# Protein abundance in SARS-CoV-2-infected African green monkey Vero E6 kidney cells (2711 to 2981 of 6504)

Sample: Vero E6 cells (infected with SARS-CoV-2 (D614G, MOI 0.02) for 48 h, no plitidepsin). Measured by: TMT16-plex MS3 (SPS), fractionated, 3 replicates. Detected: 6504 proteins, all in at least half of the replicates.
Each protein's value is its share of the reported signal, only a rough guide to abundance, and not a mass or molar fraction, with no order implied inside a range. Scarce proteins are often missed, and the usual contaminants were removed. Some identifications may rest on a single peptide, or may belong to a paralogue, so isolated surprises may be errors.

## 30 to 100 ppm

| gene | protein | matched species |
| --- | --- | --- |
| ABHD10 | Palmitoyl-protein thioesterase ABHD10, mitochondrial | Homo sapiens |
| ABHD12 | Lysophosphatidylserine lipase ABHD12 | Homo sapiens |
| ABI2 | Abl interactor 2 | Homo sapiens |
| ADRM1 | Proteasomal ubiquitin receptor ADRM1 | Homo sapiens |
| ADSS1 | Adenylosuccinate synthetase isozyme 1 | Homo sapiens |
| AHCYL1 | S-adenosylhomocysteine hydrolase-like protein 1 | Homo sapiens |
| ANKRD52 | Serine/threonine-protein phosphatase 6 regulatory ankyrin repeat subunit C | Homo sapiens |
| APOOL | MICOS complex subunit MIC27 | Homo sapiens |
| APP | Amyloid-beta precursor protein | Homo sapiens |
| APRT | Adenine phosphoribosyltransferase | Homo sapiens |
| ARIH2 | E3 ubiquitin-protein ligase ARIH2 | Homo sapiens |
| ASAP1 | Arf-GAP with SH3 domain, ANK repeat and PH domain-containing protein 1 | Homo sapiens |
| ASL | Argininosuccinate lyase | Macaca fascicularis |
| ATL2 | Atlastin-2 | Homo sapiens |
| ATP11C | Phospholipid-transporting ATPase IG | Homo sapiens |
| ATP5PB | ATP synthase peripheral stalk subunit b, mitochondrial | Homo sapiens |
| AVL9 | Late secretory pathway protein AVL9 homolog | Homo sapiens |
| B4GALNT2 | Beta-1,4 N-acetylgalactosaminyltransferase 2 | Homo sapiens |
| BAZ2A | Bromodomain adjacent to zinc finger domain protein 2A | Homo sapiens |
| BCAS3 | BCAS3 microtubule associated cell migration factor | Homo sapiens |
| BCR | Breakpoint cluster region protein | Homo sapiens |
| BMP2K | BMP-2-inducible protein kinase | Homo sapiens |
| C17orf75 | Protein Njmu-R1 | Homo sapiens |
| CAPN5 | Calpain-5 | Homo sapiens |
| CBR4 | 3-oxoacyl-[acyl-carrier-protein] reductase | Homo sapiens |
| CCDC88C | Protein Daple | Homo sapiens |
| CCNL1 | Cyclin-L1 | Homo sapiens |
| CD151 | CD151 antigen | Homo sapiens |
| CDH17 | Cadherin-17 | Homo sapiens |
| CDK12 | Cyclin-dependent kinase 12 | Homo sapiens |
| CDK8 | Cyclin-dependent kinase 8 | Homo sapiens |
| CDK9 | Cyclin-dependent kinase 9 | Homo sapiens |
| CDKN2AIP | CDKN2A-interacting protein | Homo sapiens |
| CEMIP2 | Cell surface hyaluronidase CEMIP2 | Homo sapiens |
| CERS2 | Ceramide synthase 2 | Homo sapiens |
| CHMP1B | Charged multivesicular body protein 1b | Homo sapiens |
| CHMP4A | Charged multivesicular body protein 4a | Homo sapiens |
| CIAO1 | Probable cytosolic iron-sulfur protein assembly protein CIAO1 | Homo sapiens |
| CMIP | C-Maf-inducing protein | Homo sapiens |
| CNPY2 | Protein canopy homolog 2 | Homo sapiens |
| COG6 | Conserved oligomeric Golgi complex subunit 6 | Homo sapiens |
| COL7A1 | Collagen alpha-1(VII) chain | Homo sapiens |
| COPS7B | COP9 signalosome complex subunit 7b | Homo sapiens |
| COPS8 | COP9 signalosome complex subunit 8 | Homo sapiens |
| COQ3 | Ubiquinone biosynthesis O-methyltransferase, mitochondrial | Homo sapiens |
| CPNE1 | Copine-1 | Homo sapiens |
| CRIM1 | Cysteine-rich motor neuron 1 protein | Homo sapiens |
| CRYZ | Quinone oxidoreductase | Pongo abelii |
| CRYZL1 | Quinone oxidoreductase-like protein 1 | Homo sapiens |
| CXorf38 | Uncharacterized protein CXorf38 | Homo sapiens |
| DAPK3 | Death-associated protein kinase 3 | Homo sapiens |
| DAZAP1 | DAZ-associated protein 1 | Homo sapiens |
| DCTD | Deoxycytidylate deaminase | Homo sapiens |
| DCTN3 | Dynactin subunit 3 | Homo sapiens |
| DCUN1D1 | DCN1-like protein 1 | Homo sapiens |
| DDA1 | DET1- and DDB1-associated protein 1 | Homo sapiens |
| DDX49 | Probable ATP-dependent RNA helicase DDX49 | Homo sapiens |
| DENND4C | DENN domain-containing protein 4C | Homo sapiens |
| DENND5B | DENN domain-containing protein 5B | Homo sapiens |
| DHFR2 | Dihydrofolate reductase 2, mitochondrial | Homo sapiens |
| DHX38 | Pre-mRNA-splicing factor ATP-dependent RNA helicase PRP16 | Homo sapiens |
| DIS3L2 | DIS3-like exonuclease 2 | Homo sapiens |
| DNAAF10 | Dynein axonemal assembly factor 10 | Homo sapiens |
| DNAJB6 | DnaJ homolog subfamily B member 6 | Macaca fascicularis |
| EGFR | Epidermal growth factor receptor | Homo sapiens |
| EIF2AK4 | eIF-2-alpha kinase GCN2 | Homo sapiens |
| EIF4H | Eukaryotic translation initiation factor 4H | Homo sapiens |
| ELP2 | Elongator complex protein 2 | Homo sapiens |
| EMG1 | Ribosomal RNA small subunit methyltransferase NEP1 | Homo sapiens |
| EPB41L5 | Band 4.1-like protein 5 | Homo sapiens |
| EPHA7 | Ephrin type-A receptor 7 | Homo sapiens |
| ERBB2 | Receptor tyrosine-protein kinase erbB-2 | Homo sapiens |
| ESYT1 | Extended synaptotagmin-1 | Homo sapiens |
| EVI5 | Ecotropic viral integration site 5 protein homolog | Homo sapiens |
| FAHD2A | Oxaloacetate tautomerase FAHD2A, mitochondrial | Homo sapiens |
| FAM76B | Protein FAM76B | Homo sapiens |
| FARP2 | FERM, ARHGEF and pleckstrin domain-containing protein 2 | Homo sapiens |
| FASTKD2 | FAST kinase domain-containing protein 2, mitochondrial | Pongo abelii |
| FERMT1 | Fermitin family homolog 1 | Homo sapiens |
| FNBP1 | Formin-binding protein 1 | Homo sapiens |
| FRG1 | Protein FRG1 | Homo sapiens |
| GALNT1 | Polypeptide N-acetylgalactosaminyltransferase 1 | Homo sapiens |
| GATD3 | Glutamine amidotransferase-like class 1 domain-containing protein 3, mitochondrial | Homo sapiens |
| GBA1 | Lysosomal acid glucosylceramidase | Homo sapiens |
| GET3 | ATPase GET3 | Homo sapiens |
| GGA3 | ADP-ribosylation factor-binding protein GGA3 | Homo sapiens |
| GIPC1 | PDZ domain-containing protein GIPC1 | Homo sapiens |
| GMPPA | Mannose-1-phosphate guanylyltransferase regulatory subunit alpha | Papio anubis |
| GMPPB | Mannose-1-phosphate guanylyltransferase catalytic subunit beta | Homo sapiens |
| GNA11 | Guanine nucleotide-binding protein subunit alpha-11 | Homo sapiens |
| GOLPH3 | Golgi phosphoprotein 3 | Homo sapiens |
| GPKOW | G-patch domain and KOW motifs-containing protein | Homo sapiens |
| GPRIN1 | G protein-regulated inducer of neurite outgrowth 1 | Homo sapiens |
| GRN | Progranulin | Homo sapiens |
| GRSF1 | G-rich sequence factor 1 | Homo sapiens |
| H2AX | Histone H2AX | Homo sapiens |
| HACD2 | Very-long-chain (3R)-3-hydroxyacyl-CoA dehydratase 2 | Homo sapiens |
| HDLBP | Vigilin | Homo sapiens |
| HIRIP3 | HIRA-interacting protein 3 | Homo sapiens |
| HS1BP3 | HCLS1-binding protein 3 | Homo sapiens |
| HSD17B12 | Very-long-chain 3-oxoacyl-CoA reductase | Macaca fascicularis |
| INTS5 | Integrator complex subunit 5 | Homo sapiens |
| IPO8 | Importin-8 | Homo sapiens |
| JMJD6 | Bifunctional arginine demethylase and lysyl-hydroxylase JMJD6 | Homo sapiens |
| KATNB1 | Katanin p80 WD40 repeat-containing subunit B1 | Homo sapiens |
| KIAA1671 | Uncharacterized protein KIAA1671 | Homo sapiens |
| KIFBP | KIF-binding protein | Homo sapiens |
| KIN | DNA/RNA-binding protein KIN17 | Homo sapiens |
| LANCL2 | LanC-like protein 2 | Homo sapiens |
| LMAN1 | Protein ERGIC-53 | Chlorocebus sabaeus |
| LMAN2L | VIP36-like protein | Homo sapiens |
| LNPK | Endoplasmic reticulum junction formation protein lunapark | Homo sapiens |
| LRRC8E | Volume-regulated anion channel subunit LRRC8E | Homo sapiens |
| LSR | Lipolysis-stimulated lipoprotein receptor | Homo sapiens |
| MACROD1 | ADP-ribose glycohydrolase MACROD1 | Homo sapiens |
| MAN2B1 | Lysosomal alpha-mannosidase | Macaca fascicularis |
| MAPK7 | Mitogen-activated protein kinase 7 | Homo sapiens |
| MAT2B | Methionine adenosyltransferase 2 subunit beta | Homo sapiens |
| MCCC2 | Methylcrotonoyl-CoA carboxylase beta chain, mitochondrial | Homo sapiens |
| MCFD2 | Multiple coagulation factor deficiency protein 2 | Homo sapiens |
| METTL16 | RNA N(6)-adenosine-methyltransferase METTL16 | Homo sapiens |
| METTL9 | Protein-L-histidine N-pros-methyltransferase | Homo sapiens |
| MFN1 | Mitofusin-1 | Homo sapiens |
| MIER1 | Mesoderm induction early response protein 1 | Homo sapiens |
| MKLN1 | Muskelin | Pongo abelii |
| MLYCD | Malonyl-CoA decarboxylase, mitochondrial | Homo sapiens |
| MOCS3 | Adenylyltransferase and sulfurtransferase MOCS3 | Homo sapiens |
| MPHOSPH8 | M-phase phosphoprotein 8 | Homo sapiens |
| MPST | 3-mercaptopyruvate sulfurtransferase | Homo sapiens |
| MRPL2 | Large ribosomal subunit protein uL2m | Homo sapiens |
| MRPS23 | Small ribosomal subunit protein mS23 | Homo sapiens |
| MT-CO2 | Cytochrome c oxidase subunit 2 | Chlorocebus sabaeus |
| MTCH1 | Mitochondrial carrier homolog 1 | Homo sapiens |
| MTMR1 | Phosphatidylinositol-3-phosphate phosphatase MTMR1 | Homo sapiens |
| NAA16 | N-alpha-acetyltransferase 16, NatA auxiliary subunit | Homo sapiens |
| NCF2 | Neutrophil cytosol factor 2 | Homo sapiens |
| NCOA2 | Nuclear receptor coactivator 2 | Homo sapiens |
| NDC80 | Kinetochore protein NDC80 homolog | Macaca fascicularis |
| NDUFA12 | NADH dehydrogenase [ubiquinone] 1 alpha subcomplex subunit 12 | Gorilla gorilla |
| NDUFA7 | NADH dehydrogenase [ubiquinone] 1 alpha subcomplex subunit 7 | Gorilla gorilla |
| NDUFS3 | NADH dehydrogenase [ubiquinone] iron-sulfur protein 3, mitochondrial | Gorilla gorilla |
| NDUFS8 | NADH dehydrogenase [ubiquinone] iron-sulfur protein 8, mitochondrial | Macaca fascicularis |
| NEDD4L | E3 ubiquitin-protein ligase NEDD4-like | Homo sapiens |
| NIFK | MKI67 FHA domain-interacting nucleolar phosphoprotein | Homo sapiens |
| NISCH | Nischarin | Homo sapiens |
| NOL7 | U3 small nucleolar RNA-associated protein NOL7 | Homo sapiens |
| NOL8 | Nucleolar protein 8 | Homo sapiens |
| NOL9 | Polynucleotide 5'-hydroxyl-kinase NOL9 | Homo sapiens |
| NSL1 | Kinetochore-associated protein NSL1 homolog | Homo sapiens |
| NUSAP1 | Nucleolar and spindle-associated protein 1 | Homo sapiens |
| ODR4 | Protein odr-4 homolog | Homo sapiens |
| PAK1IP1 | p21-activated protein kinase-interacting protein 1 | Homo sapiens |
| PARG | Poly(ADP-ribose) glycohydrolase | Homo sapiens |
| PAXBP1 | PAX3- and PAX7-binding protein 1 | Homo sapiens |
| PCID2 | PCI domain-containing protein 2 | Homo sapiens |
| PDPK1 | 3-phosphoinositide-dependent protein kinase 1 | Homo sapiens |
| PDXDC1 | Pyridoxal-dependent decarboxylase domain-containing protein 1 | Homo sapiens |
| PHF23 | PHD finger protein 23 | Homo sapiens |
| PIGG | GPI ethanolamine phosphate transferase 2, catalytic subunit | Homo sapiens |
| PIK3R1 | Phosphatidylinositol 3-kinase regulatory subunit alpha | Homo sapiens |
| PKLR | Pyruvate kinase PKLR | Homo sapiens |
| PKM | Pyruvate kinase PKM | Pongo abelii |
| PKN1 | Serine/threonine-protein kinase N1 | Homo sapiens |
| PLEKHA1 | Pleckstrin homology domain-containing family A member 1 | Homo sapiens |
| PLPBP | Pyridoxal phosphate homeostasis protein | Homo sapiens |
| PML | Protein PML | Homo sapiens |
| PNKP | Bifunctional polynucleotide phosphatase/kinase | Homo sapiens |
| POLD3 | DNA polymerase delta subunit 3 | Homo sapiens |
| PPIL4 | Peptidyl-prolyl cis-trans isomerase-like 4 | Homo sapiens |
| PPIP5K2 | Inositol hexakisphosphate and diphosphoinositol-pentakisphosphate kinase 2 | Homo sapiens |
| PPP1R18 | Phostensin | Macaca mulatta |
| PRPF38B | Pre-mRNA-splicing factor 38B | Homo sapiens |
| PRPSAP1 | Phosphoribosyl pyrophosphate synthase-associated protein 1 | Homo sapiens |
| PRRC1 | Protein PRRC1 | Homo sapiens |
| PRUNE1 | Exopolyphosphatase PRUNE1 | Homo sapiens |
| PSMB6 | Proteasome subunit beta type-6 | Homo sapiens |
| PSMC3IP | Homologous-pairing protein 2 homolog | Homo sapiens |
| PTPN9 | Tyrosine-protein phosphatase non-receptor type 9 | Homo sapiens |
| PURA | Transcriptional activator protein Pur-alpha | Homo sapiens |
| PWP1 | Periodic tryptophan protein 1 homolog | Homo sapiens |
| RAB23 | Ras-related protein Rab-23 | Homo sapiens |
| RAB3IP | Rab-3A-interacting protein | Homo sapiens |
| RALGPS2 | Ras-specific guanine nucleotide-releasing factor RalGPS2 | Homo sapiens |
| RASA4 | Ras GTPase-activating protein 4 | Homo sapiens |
| RASSF2 | Ras association domain-containing protein 2 | Homo sapiens |
| RBFOX2 | RNA binding protein fox-1 homolog 2 | Homo sapiens |
| RBM22 | Pre-mRNA-splicing factor RBM22 | Homo sapiens |
| RBM34 | RNA-binding protein 34 | Homo sapiens |
| RBX1 | E3 ubiquitin-protein ligase RBX1 | Homo sapiens |
| REL | Proto-oncogene c-Rel | Homo sapiens |
| REXO2 | Oligoribonuclease, mitochondrial | Homo sapiens |
| RHOA | Transforming protein RhoA | Homo sapiens |
| RHOB | Rho-related GTP-binding protein RhoB | Homo sapiens |
| RHPN2 | Rhophilin-2 | Homo sapiens |
| RIPK2 | Receptor-interacting serine/threonine-protein kinase 2 | Homo sapiens |
| RNF31 | E3 ubiquitin-protein ligase RNF31 | Homo sapiens |
| RPIA | Ribose-5-phosphate isomerase | Homo sapiens |
| RPL4 | Large ribosomal subunit protein uL4 | Macaca fascicularis |
| RPP30 | Ribonuclease P protein subunit p30 | Homo sapiens |
| RPRD1B | Regulation of nuclear pre-mRNA domain-containing protein 1B | Homo sapiens |
| RPS6KA4 | Ribosomal protein S6 kinase alpha-4 | Homo sapiens |
| RRP15 | RRP15-like protein | Homo sapiens |
| RSRC1 | Serine/Arginine-related protein 53 | Homo sapiens |
| RUFY2 | RUN and FYVE domain-containing protein 2 | Homo sapiens |
| SAP130 | Histone deacetylase complex subunit SAP130 | Homo sapiens |
| SCAF8 | SR-related and CTD-associated factor 8 | Homo sapiens |
| SCAMP2 | Secretory carrier-associated membrane protein 2 | Homo sapiens |
| SCAP | Sterol regulatory element-binding protein cleavage-activating protein | Homo sapiens |
| SCYL1 | N-terminal kinase-like protein | Homo sapiens |
| SETD1A | Histone-lysine N-methyltransferase SETD1A | Homo sapiens |
| SETX | Probable helicase senataxin | Homo sapiens |
| SH3BGRL | Adapter SH3BGRL | Homo sapiens |
| SH3D19 | SH3 domain-containing protein 19 | Homo sapiens |
| SKIC2 | Superkiller complex protein 2 | Homo sapiens |
| SLC25A4 | ADP/ATP translocase 1 | Homo sapiens |
| SLC7A1 | High affinity cationic amino acid transporter 1 | Homo sapiens |
| SMARCAL1 | SWI/SNF-related matrix-associated actin-dependent regulator of chromatin subfamily A-like protein 1 | Homo sapiens |
| SMC6 | Structural maintenance of chromosomes protein 6 | Homo sapiens |
| SNIP1 | Smad nuclear-interacting protein 1 | Homo sapiens |
| SNRPD3 | Small nuclear ribonucleoprotein Sm D3 | Homo sapiens |
| SPRYD7 | SPRY domain-containing protein 7 | Homo sapiens |
| SRCAP | Helicase SRCAP | Homo sapiens |
| SRPK1 | SRSF protein kinase 1 | Homo sapiens |
| SRPK2 | SRSF protein kinase 2 | Homo sapiens |
| SSU72 | RNA polymerase II subunit A C-terminal domain phosphatase SSU72 | Homo sapiens |
| STXBP1 | Syntaxin-binding protein 1 | Homo sapiens |
| SURF4 | Surfeit locus protein 4 | Homo sapiens |
| TANC1 | Protein TANC1 | Homo sapiens |
| TBC1D24 | TBC1 domain family member 24 | Homo sapiens |
| TCIRG1 | V-type proton ATPase 116 kDa subunit a 3 | Homo sapiens |
| THEM6 | Protein THEM6 | Homo sapiens |
| TIMM8A | Mitochondrial import inner membrane translocase subunit Tim8 A | Homo sapiens |
| TKT | Transketolase | Macaca fascicularis |
| TLE1 | Transducin-like enhancer protein 1 | Homo sapiens |
| TMEM184C | Transmembrane protein 184C | Homo sapiens |
| TMEM30A | Cell cycle control protein 50A | Homo sapiens |
| TOM1 | Target of Myb1 membrane trafficking protein | Homo sapiens |
| TOPBP1 | DNA topoisomerase 2-binding protein 1 | Homo sapiens |
| TP53I11 | Tumor protein p53-inducible protein 11 | Homo sapiens |
| TRIR | Telomerase RNA component interacting RNase | Homo sapiens |
| TRMT6 | tRNA (adenine(58)-N(1))-methyltransferase non-catalytic subunit TRM6 | Homo sapiens |
| TSC1 | Hamartin | Homo sapiens |
| TTC38 | Tetratricopeptide repeat protein 38 | Pongo abelii |
| TUBB4B | Tubulin beta-4B chain | Homo sapiens |
| TUBGCP6 | Gamma-tubulin complex component 6 | Homo sapiens |
| UBA5 | Ubiquitin-like modifier-activating enzyme 5 | Pongo abelii |
| UBA7 | Ubiquitin-like modifier-activating enzyme 7 | Homo sapiens |
| UBAP2 | Ubiquitin-associated protein 2 | Homo sapiens |
| UBE2V2 | Ubiquitin-conjugating enzyme E2 variant 2 | Homo sapiens |
| UBE4A | Ubiquitin conjugation factor E4 A | Pongo abelii |
| UBXN7 | UBX domain-containing protein 7 | Homo sapiens |
| UCK2 | Uridine-cytidine kinase 2 | Homo sapiens |
| UCKL1 | Uridine-cytidine kinase-like 1 | Homo sapiens |
| USP32 | Ubiquitin carboxyl-terminal hydrolase 32 | Homo sapiens |
| VARS2 | Valine--tRNA ligase, mitochondrial | Macaca mulatta |
| VIRMA | Protein virilizer homolog | Homo sapiens |
| VPS28 | Vacuolar protein sorting-associated protein 28 homolog | Homo sapiens |
| VPS37A | Vacuolar protein sorting-associated protein 37A | Homo sapiens |
| VPS51 | Vacuolar protein sorting-associated protein 51 homolog | Homo sapiens |
| WDR37 | WD repeat-containing protein 37 | Homo sapiens |
| WDR91 | WD repeat-containing protein 91 | Pongo abelii |
| XPO6 | Exportin-6 | Homo sapiens |
| YIPF5 | Protein YIPF5 | Homo sapiens |
| YTHDC1 | YTH domain-containing protein 1 | Homo sapiens |
| ZC3H4 | Zinc finger CCCH domain-containing protein 4 | Homo sapiens |
| ZC3H7B | Zinc finger CCCH domain-containing protein 7B | Homo sapiens |
| ZFPL1 | Zinc finger protein-like 1 | Homo sapiens |
| ZFYVE1 | Zinc finger FYVE domain-containing protein 1 | Homo sapiens |
| ZNF22 | Zinc finger protein 22 | Homo sapiens |
| ZNF346 | Zinc finger protein 346 | Homo sapiens |
| ZNF609 | Zinc finger protein 609 | Homo sapiens |